## Os09g0513000, Os09g0513000 protein in Oryza sativa

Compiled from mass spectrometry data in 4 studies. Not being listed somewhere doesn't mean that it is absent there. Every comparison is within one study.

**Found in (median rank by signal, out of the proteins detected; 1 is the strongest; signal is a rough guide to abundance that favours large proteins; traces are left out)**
• cultured cells | no. 430 of 1900 (1 study)
• seedling | no. 810 of 4200 (1 study)
• shoot (Oryza sativa with Rhizoctonia solani) | no. 2000 of 4300 (1 study)
• shoot | no. 2300 of 4300 (1 study)

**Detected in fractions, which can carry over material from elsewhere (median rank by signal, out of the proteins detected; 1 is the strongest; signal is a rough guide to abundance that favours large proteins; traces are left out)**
• mature grain, starch granules | no. 260 of 1200 (1 study)